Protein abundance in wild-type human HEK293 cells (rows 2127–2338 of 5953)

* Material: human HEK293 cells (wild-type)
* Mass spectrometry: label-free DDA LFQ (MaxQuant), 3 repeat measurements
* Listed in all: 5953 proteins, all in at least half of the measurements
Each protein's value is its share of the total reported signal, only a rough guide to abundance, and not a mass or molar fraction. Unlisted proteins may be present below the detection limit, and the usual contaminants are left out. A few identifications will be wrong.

| symbol | protein name | share (ppm) | seen in |
| --- | --- | --- | --- |
| CAPN1 | Calpain-1 catalytic subunit | 62 | 3/3 |
| MRM3 | rRNA methyltransferase 3, mitochondrial | 62 | 3/3 |
| POLE3 | DNA polymerase epsilon subunit 3 | 62 | 3/3 |
| DERL1 | Derlin-1 | 62 | 3/3 |
| COQ9 | Ubiquinone biosynthesis protein COQ9, mitochondrial | 62 | 3/3 |
| AASS | Alpha-aminoadipic semialdehyde synthase, mitochondrial | 62 | 3/3 |
| MTA1 | Metastasis-associated protein MTA1 | 62 | 3/3 |
| FAR1 | Fatty acyl-CoA reductase 1 | 62 | 3/3 |
| ALDH6A1 | Methylmalonate-semialdehyde/malonate-semialdehyde dehydrogenase [acylating], mitochondrial | 62 | 3/3 |
| CHMP2B | Charged multivesicular body protein 2b | 62 | 2/3 |
| UGP2 | UTP--glucose-1-phosphate uridylyltransferase | 62 | 3/3 |
| TBCD | Tubulin-specific chaperone D | 62 | 3/3 |
| COA4 | Cytochrome c oxidase assembly factor 4 homolog, mitochondrial | 62 | 3/3 |
| ADPGK | ADP-dependent glucokinase | 62 | 3/3 |
| ATP6V1C1 | V-type proton ATPase subunit C 1 | 61 | 3/3 |
| ZNF638 | Zinc finger protein 638 | 61 | 3/3 |
| GEMIN5 | Gem-associated protein 5 | 61 | 3/3 |
| RPRD1A | Regulation of nuclear pre-mRNA domain-containing protein 1A | 61 | 3/3 |
| PERP | p53 apoptosis effector related to PMP-22 | 61 | 3/3 |
| UBXN4 | UBX domain-containing protein 4 | 61 | 3/3 |
| RAP2C | Ras-related protein Rap-2c | 61 | 3/3 |
| NVL | Nuclear valosin-containing protein-like | 61 | 3/3 |
| IRGQ | Immunity-related GTPase family Q protein | 61 | 3/3 |
| MRPL58 | Large ribosomal subunit protein mL62 | 61 | 3/3 |
| RFTN1 | Raftlin | 61 | 3/3 |
| DNAJC11 | DnaJ homolog subfamily C member 11 | 61 | 3/3 |
| MAIP1 | m-AAA protease-interacting protein 1, mitochondrial | 61 | 3/3 |
| ZNF451 | E3 SUMO-protein ligase ZNF451 | 61 | 3/3 |
| ZNF512 | Zinc finger protein 512 | 61 | 3/3 |
| NUDCD2 | NudC domain-containing protein 2 | 61 | 3/3 |
| OSBPL8 | Oxysterol-binding protein-related protein 8 | 61 | 3/3 |
| RER1 | Protein RER1 | 61 | 3/3 |
| TPD52L1 | Tumor protein D53 | 61 | 3/3 |
| INPP5F | Phosphatidylinositide phosphatase SAC2 | 61 | 3/3 |
| ERLIN1 | Erlin-1 | 61 | 3/3 |
| WBP2 | WW domain-binding protein 2 | 61 | 3/3 |
| REXO4 | RNA exonuclease 4 | 61 | 3/3 |
| AK1 | Adenylate kinase isoenzyme 1 | 61 | 3/3 |
| NDUFB5 | NADH dehydrogenase [ubiquinone] 1 beta subcomplex subunit 5, mitochondrial | 60 | 3/3 |
| CCDC12 | Coiled-coil domain-containing protein 12 | 60 | 3/3 |
| DBR1 | Lariat debranching enzyme | 60 | 3/3 |
| AP2A1 | AP-2 complex subunit alpha-1 | 60 | 3/3 |
| DBT | Lipoamide acyltransferase component of branched-chain alpha-keto acid dehydrogenase complex, mitochondrial | 60 | 3/3 |
| PRPF31 | U4/U6 small nuclear ribonucleoprotein Prp31 | 60 | 3/3 |
| SKIC2 | Superkiller complex protein 2 | 60 | 3/3 |
| NDRG3 | Protein NDRG3 | 60 | 3/3 |
| SEC23IP | SEC23-interacting protein | 60 | 3/3 |
| SEC24D | Protein transport protein Sec24D | 60 | 3/3 |
| AGPAT1 | 1-acyl-sn-glycerol-3-phosphate acyltransferase alpha | 60 | 3/3 |
| KNOP1 | Lysine-rich nucleolar protein 1 | 60 | 3/3 |
| TARS2 | Threonine--tRNA ligase, mitochondrial | 60 | 3/3 |
| NRDC | Nardilysin | 60 | 3/3 |
| EIF2AK2 | Interferon-induced, double-stranded RNA-activated protein kinase | 60 | 3/3 |
| CREG1 | Protein CREG1 | 60 | 3/3 |
| NPC1 | NPC intracellular cholesterol transporter 1 | 60 | 3/3 |
| AKAP8L | A-kinase anchor protein 8-like | 60 | 3/3 |
| SH3GLB1 | Endophilin-B1 | 60 | 3/3 |
| CAB39 | Calcium-binding protein 39 | 59 | 3/3 |
| TRAPPC3 | Trafficking protein particle complex subunit 3 | 59 | 3/3 |
| EMC8 | ER membrane protein complex subunit 8 | 59 | 3/3 |
| ANK2 | Ankyrin-2 | 59 | 3/3 |
| FXN | Frataxin, mitochondrial | 59 | 3/3 |
| SEC62 | Translocation protein SEC62 | 59 | 3/3 |
| GPS1 | COP9 signalosome complex subunit 1 | 59 | 3/3 |
| UBR4 | E3 ubiquitin-protein ligase UBR4 | 59 | 3/3 |
| WDR3 | WD repeat-containing protein 3 | 59 | 3/3 |
| SLC29A1 | Equilibrative nucleoside transporter 1 | 59 | 3/3 |
| PRCP | Lysosomal Pro-X carboxypeptidase | 59 | 3/3 |
| MYO1B | Unconventional myosin-Ib | 59 | 3/3 |
| TSNAX | Translin-associated protein X | 59 | 3/3 |
| RFC2 | Replication factor C subunit 2 | 59 | 3/3 |
| ATP6AP2 | Renin receptor | 59 | 3/3 |
| ASPH | Aspartyl/asparaginyl beta-hydroxylase | 59 | 3/3 |
| NAPG | Gamma-soluble NSF attachment protein | 59 | 3/3 |
| PLOD2 | Procollagen-lysine,2-oxoglutarate 5-dioxygenase 2 | 59 | 3/3 |
| ADH5 | Alcohol dehydrogenase class-3 | 59 | 3/3 |
| SLC27A4 | Long-chain fatty acid transport protein 4 | 59 | 3/3 |
| IMP4 | U3 small nucleolar ribonucleoprotein protein IMP4 | 59 | 3/3 |
| RECQL | ATP-dependent DNA helicase Q1 | 59 | 3/3 |
| EHD1 | EH domain-containing protein 1 | 59 | 3/3 |
| PTPN1 | Tyrosine-protein phosphatase non-receptor type 1 | 59 | 3/3 |
| TMEM214 | Transmembrane protein 214 | 59 | 3/3 |
| PVR | Poliovirus receptor | 59 | 3/3 |
| AKAP8 | A-kinase anchor protein 8 | 59 | 3/3 |
| PFKM | ATP-dependent 6-phosphofructokinase, muscle type | 59 | 3/3 |
| TMX4 | Thioredoxin-related transmembrane protein 4 | 58 | 3/3 |
| CORO7 | Coronin-7 | 58 | 3/3 |
| DDX10 | Probable ATP-dependent RNA helicase DDX10 | 58 | 3/3 |
| OVCA2 | Esterase OVCA2 | 58 | 3/3 |
| COPG1 | Coatomer subunit gamma-1 | 58 | 3/3 |
| CASK | Peripheral plasma membrane protein CASK | 58 | 3/3 |
| PPIL4 | Peptidyl-prolyl cis-trans isomerase-like 4 | 58 | 3/3 |
| IDE | Insulin-degrading enzyme | 58 | 3/3 |
| ISY1 | Pre-mRNA-splicing factor ISY1 homolog | 58 | 3/3 |
| PEF1 | Peflin | 58 | 3/3 |
| CBS | Cystathionine beta-synthase | 58 | 3/3 |
| ERGIC1 | Endoplasmic reticulum-Golgi intermediate compartment protein 1 | 58 | 3/3 |
| CAST | Calpastatin | 58 | 3/3 |
| RPS6KA3 | Ribosomal protein S6 kinase alpha-3 | 58 | 3/3 |
| SMC1B | Structural maintenance of chromosomes protein 1B | 58 | 3/3 |
| GATAD2B | Transcriptional repressor p66-beta | 58 | 3/3 |
| AQR | RNA helicase aquarius | 58 | 3/3 |
| SNX9 | Sorting nexin-9 | 58 | 3/3 |
| NDUFC1 | NADH dehydrogenase [ubiquinone] 1 subunit C1, mitochondrial | 58 | 3/3 |
| EMC4 | ER membrane protein complex subunit 4 | 58 | 3/3 |
| MT-CO3 | Cytochrome c oxidase subunit 3 | 58 | 3/3 |
| SLC2A1 | Solute carrier family 2, facilitated glucose transporter member 1 | 58 | 3/3 |
| SLC25A24 | Mitochondrial adenyl nucleotide antiporter SLC25A24 | 58 | 3/3 |
| GSS | Glutathione synthetase | 58 | 3/3 |
| OSBP | Oxysterol-binding protein 1 | 58 | 3/3 |
| BMS1 | Ribosome biogenesis protein BMS1 homolog | 58 | 3/3 |
| GGCT | Gamma-glutamylcyclotransferase | 58 | 3/3 |
| IST1 | IST1 homolog | 57 | 3/3 |
| LPIN1 | Phosphatidate phosphatase LPIN1 | 57 | 2/3 |
| PROCR | Endothelial protein C receptor | 57 | 3/3 |
| PODXL | Podocalyxin | 57 | 3/3 |
| RTN1 | Reticulon-1 | 57 | 2/3 |
| CSRP2 | Cysteine and glycine-rich protein 2 | 57 | 3/3 |
| DEGS1 | Sphingolipid delta(4)-desaturase DES1 | 57 | 3/3 |
| AKAP1 | A-kinase anchor protein 1, mitochondrial | 57 | 3/3 |
| PTGFRN | Prostaglandin F2 receptor negative regulator | 57 | 3/3 |
| CMAS | N-acylneuraminate cytidylyltransferase | 57 | 3/3 |
| SNX1 | Sorting nexin-1 | 57 | 3/3 |
| PRNP | Major prion protein | 57 | 3/3 |
| OGT | UDP-N-acetylglucosamine--peptide N-acetylglucosaminyltransferase 110 kDa subunit | 57 | 3/3 |
| GBF1 | Golgi-specific brefeldin A-resistance guanine nucleotide exchange factor 1 | 57 | 3/3 |
| NME4 | Nucleoside diphosphate kinase, mitochondrial | 57 | 3/3 |
| UBE2A | Ubiquitin-conjugating enzyme E2 A | 57 | 3/3 |
| ATP6V0A1 | V-type proton ATPase 116 kDa subunit a 1 | 57 | 3/3 |
| CPSF1 | Cleavage and polyadenylation specificity factor subunit 1 | 57 | 3/3 |
| CD47 | Leukocyte surface antigen CD47 | 57 | 2/3 |
| CHMP2A | Charged multivesicular body protein 2a | 57 | 3/3 |
| PRC1 | Protein regulator of cytokinesis 1 | 57 | 3/3 |
| CDIPT | CDP-diacylglycerol--inositol 3-phosphatidyltransferase | 57 | 3/3 |
| PGM1 | Phosphoglucomutase-1 | 57 | 3/3 |
| NOB1 | RNA-binding protein NOB1 | 57 | 3/3 |
| NOSIP | Nitric oxide synthase-interacting protein | 57 | 3/3 |
| SMN1 | Survival motor neuron protein | 57 | 3/3 |
| CPT2 | Carnitine O-palmitoyltransferase 2, mitochondrial | 57 | 3/3 |
| ATP6V1F | V-type proton ATPase subunit F | 57 | 3/3 |
| ARPC1B | Actin-related protein 2/3 complex subunit 1B | 57 | 3/3 |
| FUCA2 | Plasma alpha-L-fucosidase | 56 | 3/3 |
| SLC1A3 | Excitatory amino acid transporter 1 | 56 | 3/3 |
| SFXN4 | Sideroflexin-4 | 56 | 3/3 |
| CHCHD1 | Small ribosomal subunit protein mS37 | 56 | 3/3 |
| CTNNBL1 | Beta-catenin-like protein 1 | 56 | 3/3 |
| BZW2 | eIF5-mimic protein 1 | 56 | 3/3 |
| UCK2 | Uridine-cytidine kinase 2 | 56 | 3/3 |
| MRPS15 | Small ribosomal subunit protein uS15m | 56 | 3/3 |
| SUN2 | SUN domain-containing protein 2 | 56 | 3/3 |
| LYPLA1 | Acyl-protein thioesterase 1 | 56 | 3/3 |
| PGP | Glycerol-3-phosphate phosphatase | 56 | 3/3 |
| CAMK2D | Calcium/calmodulin-dependent protein kinase type II subunit delta | 56 | 3/3 |
| SMAP1 | Stromal membrane-associated protein 1 | 56 | 3/3 |
| CHP1 | Calcineurin B homologous protein 1 | 56 | 3/3 |
| TSR1 | Pre-rRNA-processing protein TSR1 homolog | 56 | 3/3 |
| XPNPEP1 | Xaa-Pro aminopeptidase 1 | 56 | 3/3 |
| NCAPH | Condensin complex subunit 2 | 56 | 3/3 |
| SEC24C | Protein transport protein Sec24C | 56 | 3/3 |
| PEA15 | Astrocytic phosphoprotein PEA-15 | 56 | 3/3 |
| PPIG | Peptidyl-prolyl cis-trans isomerase G | 56 | 3/3 |
| RAP1A | Ras-related protein Rap-1A | 56 | 3/3 |
| GTPBP1 | GTP-binding protein 1 | 56 | 3/3 |
| ATAD2 | ATPase family AAA domain-containing protein 2 | 56 | 3/3 |
| SCD | Stearoyl-CoA desaturase | 56 | 3/3 |
| OCLN | Occludin | 56 | 3/3 |
| NHLRC2 | NHL repeat-containing protein 2 | 56 | 3/3 |
| RNF126 | E3 ubiquitin-protein ligase RNF126 | 56 | 3/3 |
| EMC10 | ER membrane protein complex subunit 10 | 56 | 3/3 |
| UBE2T | Ubiquitin-conjugating enzyme E2 T | 56 | 3/3 |
| RHOT2 | Mitochondrial Rho GTPase 2 | 56 | 3/3 |
| DRAP1 | Dr1-associated corepressor | 56 | 3/3 |
| MAST2 | Microtubule-associated serine/threonine-protein kinase 2 | 56 | 3/3 |
| PFN2 | Profilin-2 | 56 | 3/3 |
| SPTLC1 | Serine palmitoyltransferase 1 | 56 | 3/3 |
| PAPSS1 | Bifunctional 3'-phosphoadenosine 5'-phosphosulfate synthase 1 | 55 | 3/3 |
| RDH14 | Retinol dehydrogenase 14 | 55 | 3/3 |
| MRPL27 | Large ribosomal subunit protein bL27m | 55 | 3/3 |
| RABL6 | Rab-like protein 6 | 55 | 3/3 |
| TMEM63A | Mechanosensitive cation channel TMEM63A | 55 | 3/3 |
| MRPL9 | Large ribosomal subunit protein bL9m | 55 | 3/3 |
| EEF1A2 | Elongation factor 1-alpha 2 | 55 | 3/3 |
| GPATCH4 | G patch domain-containing protein 4 | 55 | 3/3 |
| GLDC | Glycine dehydrogenase (decarboxylating), mitochondrial | 55 | 3/3 |
| PNPO | Pyridoxine-5'-phosphate oxidase | 55 | 3/3 |
| CBX4 | E3 SUMO-protein ligase CBX4 | 55 | 3/3 |
| NDFIP1 | NEDD4 family-interacting protein 1 | 55 | 3/3 |
| ATP6AP1 | V-type proton ATPase subunit S1 | 55 | 3/3 |
| FAHD2A/FAHD2B | Oxaloacetate tautomerase FAHD2A, mitochondrial | 55 | 3/3 |
| CLUH | Clustered mitochondria protein homolog | 55 | 3/3 |
| TLE3 | Transducin-like enhancer protein 3 | 55 | 3/3 |
| CCDC137 | Coiled-coil domain-containing protein 137 | 55 | 3/3 |
| KIF23 | Kinesin-like protein KIF23 | 55 | 3/3 |
| RO60 | RNA-binding protein RO60 | 55 | 3/3 |
| PTGES2 | Prostaglandin E synthase 2 | 55 | 3/3 |
| FASTKD5 | FAST kinase domain-containing protein 5, mitochondrial | 55 | 3/3 |
| MTAP | S-methyl-5'-thioadenosine phosphorylase | 55 | 3/3 |
| CRK | Adapter molecule crk | 54 | 3/3 |
| RPS19BP1 | Active regulator of SIRT1 | 54 | 3/3 |
| CPSF4 | Cleavage and polyadenylation specificity factor subunit 4 | 54 | 3/3 |
| POP1 | Ribonucleases P/MRP protein subunit POP1 | 54 | 3/3 |
| ELOVL5 | Very long chain fatty acid elongase 5 | 54 | 3/3 |
| RNASEH2A | Ribonuclease H2 subunit A | 54 | 3/3 |
| ARHGAP35 | Rho GTPase-activating protein 35 | 54 | 3/3 |
| GSK3A | Glycogen synthase kinase-3 alpha | 54 | 3/3 |
| F11R | Junctional adhesion molecule A | 54 | 3/3 |
| MRPL32 | Large ribosomal subunit protein bL32m | 54 | 3/3 |
| ALKBH5 | RNA demethylase ALKBH5 | 54 | 3/3 |
| USO1 | General vesicular transport factor p115 | 54 | 3/3 |
| PITPNA | Phosphatidylinositol transfer protein alpha isoform | 54 | 3/3 |
| YME1L1 | ATP-dependent zinc metalloprotease YME1L1 | 54 | 3/3 |
| GPKOW | G-patch domain and KOW motifs-containing protein | 54 | 3/3 |